**Rel, Proto-oncogene c-Rel, Mus musculus**

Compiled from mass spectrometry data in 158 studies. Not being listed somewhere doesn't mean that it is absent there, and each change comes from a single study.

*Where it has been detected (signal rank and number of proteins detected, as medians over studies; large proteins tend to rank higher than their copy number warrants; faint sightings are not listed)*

activated B cells	rank 580 of 7800 (2 studies, 430 to 730)
activated CD4+ T cells	rank 480 of 4600 (2 studies, 360 to 590)
spleen B cells	rank 770 of 5900 (2 studies, 750 to 800)
B cells	rank 1100 of 6000 (3 studies, 670 to 1400)
marginal zone B cells	rank 1100 of 4900 (1 study)
splenic marginal zone B cells	rank 1100 of 4900 (1 study)
CD8+ T cells	rank 1400 of 6600 (12 studies, middle half 1000 to 2400)
spinal cord macrophages	rank 1900 of 8400 (1 study)
bone marrow inflammatory monocytes	rank 1700 of 6700 (1 study)
lymph node T cells	rank 1700 of 7000 (1 study)
CD4+ T cells	rank 1800 of 7100 (7 studies, 770 to 3900)
Th17 cells	rank 1500 of 4600 (2 studies, 1200 to 1800)
induced regulatory T cells	rank 1400 of 3800 (1 study)
Th2 cells	rank 1900 of 7200 (2 studies, 1800 to 2000)
naive CD4+ T cells	rank 1400 of 3800 (3 studies, 1400 to 1900)
T-cell blasts	rank 1600 of 4100 (1 study)
RAW264.7 cells	rank 1800 of 5300 (3 studies, 1700 to 2200)
lung neutrophils	rank 1600 of 4000 (2 studies, 1500 to 1600)
bone marrow-derived dendritic cells	rank 1400 of 2900 (2 studies, 1100 to 1600)
bone marrow-derived dendritic cells (Mus musculus with Murine coronavirus)	rank 1300 of 2600 (1 study)
bone marrow monocytes	rank 1600 of 4100 (1 study)
mast cells	rank 2100 of 6600 (1 study)
spermatocytes	rank 2200 of 7000 (1 study)
colon	rank 2400 of 8200 (2 studies, 1400 to 3500)
spleen	rank 2300 of 7000 (10 studies, middle half 1800 to 2600)
hematopoietic progenitor cells	rank 2200 of 6600 (1 study)
naive CD8+ T cells	rank 1900 of 4700 (2 studies, 1400 to 2300)
peritoneal exudate cells	rank 2000 of 4700 (1 study)
immortalized bone marrow-derived macrophages	rank 2100 of 4900 (3 studies, 2000 to 3400)
bone marrow pro/pre-B cells	rank 2000 of 4200 (1 study)
bone marrow-derived macrophages	rank 2400 of 6100 (9 studies, middle half 2300 to 2700)
IMG microglial cells	rank 2700 of 7700 (2 studies, 1400 to 4000)
N9 microglia	rank 2500 of 6300 (1 study)
blood myeloid cells	rank 2400 of 6000 (1 study)
activated splenocytes	rank 2300 of 5000 (1 study)
natural killer cells	rank 2200 of 4600 (1 study)
splenic red pulp macrophages	rank 2600 of 6400 (1 study)
MutuDC cells	rank 2600 of 6400 (1 study)
peritoneal mast cells	rank 2300 of 4700 (1 study)
preosteoclasts	rank 2500 of 5600 (1 study)
T cells	rank 2600 of 6100 (3 studies, 1100 to 3500)
cultured microglia	rank 2800 of 7000 (1 study)
microglia	rank 2800 of 6600 (6 studies, 1600 to 4700)
peritoneal macrophages	rank 2800 of 6800 (1 study)
BMA3.1A7 cells	rank 2600 of 5500 (1 study)
bone marrow	rank 3100 of 7600 (2 studies, 2600 to 3600)
E0771 cells	rank 2800 of 6000 (1 study)
bone marrow neutrophils	rank 2400 of 4100 (2 studies, 2200 to 2700)
cytotoxic T cells	rank 3100 of 6600 (5 studies, 2800 to 4200)
synovial fluid cells	rank 2200 of 3100 (1 study)
NSC-34 cells	rank 3200 of 6300 (1 study)
heart left ventricle	rank 2900 of 5100 (1 study)
colon epithelial cells	rank 3600 of 7700 (1 study)
blood progenitor cells	rank 3800 of 8300 (1 study)
AML cells	rank 3200 of 5600 (1 study)
embryonic fibroblasts	rank 3600 of 6900 (5 studies, 2900 to 5600)
mini-oocytes	rank 3400 of 6000 (1 study)
thymus	rank 3900 of 7800 (3 studies, 2400 to 4400)
testis	rank 3900 of 7800 (4 studies, 3200 to 5400)
heart	rank 3300 of 5700 (2 studies, 2600 to 4000)
lung	rank 4000 of 8200 (6 studies, 2100 to 4800)
J774A.1 cells	rank 3400 of 5900 (1 study)
NIH-3T3 cells	rank 3900 of 6800 (1 study)
left atrium	rank 3500 of 5300 (2 studies, 3300 to 3600)
right atrium	rank 3500 of 5500 (2 studies, 3300 to 3700)
cortical astrocytes	rank 3900 of 6500 (1 study)
mIMCD3 cells	rank 3700 of 5500 (1 study)
γδT17 cells	rank 4000 of 6100 (1 study)
BV-2 cells	rank 4100 of 6200 (3 studies, 3900 to 4200)
cerebral cortex	rank 4300 of 6800 (1 study)
visceral adipose tissue	rank 5000 of 8700 (1 study)
small intestine	rank 4500 of 6900 (1 study)
fibroblasts	rank 5000 of 7900 (1 study)
podocytes	rank 4900 of 7400 (1 study)
ovary	rank 5100 of 7900 (1 study)
somites	rank 5100 of 7800 (1 study)
subcutaneous adipose tissue	rank 5400 of 8700 (1 study)
liver	rank 5100 of 7600 (10 studies, middle half 4000 to 5200)
forebrain	rank 5200 of 7600 (1 study)
gonadal white adipocytes	rank 5300 of 7600 (1 study)
anterior presomitic mesoderm	rank 5300 of 7800 (1 study)
hippocampus	rank 5600 of 8400 (1 study)
striatum	rank 6000 of 8800 (1 study)
brain	rank 6400 of 9400 (1 study)

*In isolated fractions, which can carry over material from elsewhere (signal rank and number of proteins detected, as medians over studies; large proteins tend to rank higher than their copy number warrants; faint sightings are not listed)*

bone marrow, cytoplasm	rank 1500 of 7300 (1 study)

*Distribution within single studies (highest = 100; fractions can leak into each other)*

spleen 100, thymus 19
spleen 100, bone marrow 65, subcutaneous white adipose tissue 60, gonadal adipose tissue 48, down to large intestine 31

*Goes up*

rapamycin vs no rapamycin, both with anti-IgM + anti-CD40 + IL-4 [primary B cells from mouse lymph nodes, activated in culture]: 1.6-fold (n=3)
activated vs naive [primary B cells from mouse lymph nodes]: 2.7-fold (n=3)
LPS and IL-4 (24 h) vs naive [CD19+ B cells sorted from lymph nodes of adult C57BL/6 mice]: 1.5-fold (n=3)
anti-CD40 (40 h) vs naive [B cells purified from lymph nodes of adult C57BL/6 mice]: 1.7-fold (n=3)
anti-IgM (40 h) vs naive [B cells purified from lymph nodes of adult C57BL/6 mice]: 3.3-fold (n=3)
anti-IgM + anti-CD40 (40 h) vs naive [B cells purified from lymph nodes of adult C57BL/6 mice]: 2.6-fold (n=3)
anti-IgM + anti-CD40 + IL-4 (40 h) vs naive [B cells purified from lymph nodes of adult C57BL/6 mice]: 2.2-fold (n=3)
anti-IgM + IL-4 (40 h) vs naive [B cells purified from lymph nodes of adult C57BL/6 mice]: 2.2-fold (n=3)
CD3/CD28 activation for 24 h vs non-stimulated, empty vector [primary CD4+ T cells from mice transduced with an empty vector]: 2.3-fold (n=4)
CD3/CD28 activation for 48 h vs non-stimulated, empty vector [primary CD4+ T cells from mice transduced with an empty vector]: 1.6-fold (n=4)
CD3/CD28 stimulation for 48 h vs not stimulated, Foxk1 knockout [CD8+ T cells from wild-type mice]: 3-fold (n=4)
DSS colitis day 10 vs healthy [decellularized extracellular matrix of colon from mice]: 2.4-fold (n=5)
4.5 h anti-CD3 restimulation vs IL-2 only, wild type [in vitro activated cytotoxic T lymphocytes from mouse, maintained in IL-2]: 2.6-fold (n=4)
4.5 h anti-CD3 restimulation vs IL-2 only, Usp30 knockout [in vitro activated cytotoxic T lymphocytes from mouse, maintained in IL-2]: 1.9-fold (n=4)
TCR restimulation (4 h) vs unstimulated [cytotoxic CD8+ T cells (CTL) generated in culture from P14 TCR-transgenic mouse lymphocytes]: 8-fold (n=3)
anti-CD3 restimulation (4.5 h) vs IL-2 maintained unstimulated, both untreated [mouse cytotoxic T lymphocytes (CD8+ effector T cells) expanded in culture]: 2.9-fold (n=4)
day 4 neutrophils vs day 0 progenitors, control cells [neutrophils differentiated from mouse Hoxb8 cells for 4 days vs mouse Hoxb8 cell-derived progenitors, before differentiation]: 2.4-fold (n=3)
LPS (6 h) vs untreated [immortalised bone marrow-derived macrophages (iBMDM) from mice, control sgRNA]: 1.8-fold (n=4)
LPS (12 h) vs untreated [immortalised bone marrow-derived macrophages (iBMDM) from mice, control sgRNA]: 2.2-fold (n=4)
Pam3CSK4 (100 ng/mL, 6 h) vs untreated [immortalized bone-marrow-derived macrophages from mice]: 2.3-fold (n=3)
extracellular Kdo2-lipid A (1 ng/mL, 24 h) vs untreated [immortalized bone-marrow-derived macrophages from mice]: 2.4-fold (n=3)
transfected Kdo2-lipid A (1 ng/mL, 24 h) vs untreated [immortalized bone-marrow-derived macrophages from mice]: 2.2-fold (n=3)
Pam3CSK4 priming then transfected Kdo2-lipid A vs untreated [immortalized bone-marrow-derived macrophages from mice]: 3-fold (n=3)
Pam3CSK4 priming then transfected lipid IVa vs untreated [immortalized bone-marrow-derived macrophages from mice]: 2.5-fold (n=3)
Mycobacterium tuberculosis infection (MOI 5, 24 h) vs uninfected [J774.2 mouse macrophage cells]: 1.7-fold (n=3)
CCl4 vs olive oil control [liver of male C57BL/6 mice]: 1.3-fold (n=3)
hepatocyte-specific Atg7 knockout vs control [cytoplasmic fraction of livers from 3-month-old C57BL/6 mice]: 3.1-fold
LPS (100 ng/ml, 24 h) vs untrained [macrophages differentiated in culture from mouse Hoxb8 progenitors with M-CSF]: 1.7-fold (n=4)
poly(I:C) (10 µg/ml, 24 h) vs untrained [macrophages differentiated in culture from mouse Hoxb8 progenitors with M-CSF]: 1.6-fold (n=4)
4F mini-oocytes (day 21) vs in vivo fully grown oocytes [oocyte-like cells (mini-oocytes) induced in culture from mouse embryonic stem cells vs fully grown oocytes collected from ovaries of mice]: 3-fold (n=3)
8F mini-oocytes (day 21) vs in vivo fully grown oocytes [oocyte-like cells (mini-oocytes) induced in culture from mouse embryonic stem cells vs fully grown oocytes collected from ovaries of mice]: 2.4-fold (n=3)
CpG vs mock [MutuDC dendritic cell line from mouse]: 6-fold (n=3)
bafilomycin A1 vs mock [MutuDC dendritic cell line from mouse]: 1.7-fold (n=3)
24 h activation with anti-CD3/CD28 vs resting, young mice [naive CD4+ T cells purified from spleens of mice]: 4.3-fold (n=3)
cerulein-induced acute pancreatitis vs sham [pancreas of mice]: 1.7-fold (n=6)
LPS vs untreated, in ROSA control knockout cells [RAW264.7-Dox-Cas9 mouse macrophage cells with Cas9 induced by doxycycline]: 1.9-fold (n=3)
4 weeks vs 1 week of age [spleen of C57BL/6J mice]: 3.6-fold (n=10)

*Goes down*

TLR9 ligand added vs none, in wild-type B cells stimulated with anti-IgM and anti-CD40 [splenic CD23+ B cells from mice, purified and stimulated in vitro]: 2.2-fold (n=4)
TLR9 ligand added vs none, in Rock1 knockout B cells stimulated with anti-IgM and anti-CD40 [splenic CD23+ B cells from mice, purified and stimulated in vitro]: 2.2-fold (n=4)
PD184352 (2 uM) vs no inhibitor, both GP33-stimulated for 24 h [CD8 T cells sorted from lymph nodes of P14 TCR-transgenic mice after in vitro peptide stimulation]: 2-fold (n=3)
Ant2 knockout vs wild type [CD8 T cells from spleen of mice]: quantified only in Wild type (n=5)
C. rodentium-attached vs non-attached cells, wild-type infection at 6 dpi [EpCAM+ colonic epithelial cells sorted from distal colon of C57BL/6 mice]: 2-fold (n=3)
C. rodentium-attached vs non-attached cells, CRM12 infection at 6 dpi [EpCAM+ colonic epithelial cells sorted from distal colon of C57BL/6 mice]: 1.8-fold (n=3)
cycloheximide vs none, during 4.5 h anti-CD3 restimulation, wild type [in vitro activated cytotoxic T lymphocytes from mouse, maintained in IL-2]: 2.5-fold (n=4)
cycloheximide vs none, during 4.5 h anti-CD3 restimulation, Usp30 knockout [in vitro activated cytotoxic T lymphocytes from mouse, maintained in IL-2]: 1.8-fold (n=4)
doxycycline (4.5 h) vs untreated, both restimulated with anti-CD3 [mouse cytotoxic T lymphocytes (CD8+ effector T cells) expanded in culture]: 1.7-fold (n=4)
liver-specific Lonp1 knockout vs wild type [liver of mice]: 1.7-fold (n=3)
APP NL-G-F knock-in vs wild type, 12 months old [CD11b-positive microglia isolated from cerebrum of mice]: 1.5-fold (n=3)
postnatal day 15 vs day 10 [oocytes isolated from mouse ovaries]: 1.8-fold (n=6)
early pachytene vs zygotene spermatocytes [sorted male germ cells from mouse testis]: 1.8-fold (n=3)

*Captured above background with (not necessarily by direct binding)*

Advillin-Cre TurboID vs Cre-negative control, both given biotin water [streptavidin pull-downs from L3-L5 dorsal root ganglia of adult mice fed biotin water]: quantified only in TurboID neurons (n=8)

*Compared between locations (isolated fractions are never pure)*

exosomes vs parental cell lysate [Mus musculus T-cell blasts]: 3.6-fold higher (n=3)
exosomes vs parental cell lysate [Mus musculus T-cell blasts]: 3.8-fold lower (n=3)
thymus vs spleen [Mus musculus]: 6-fold lower (n=3)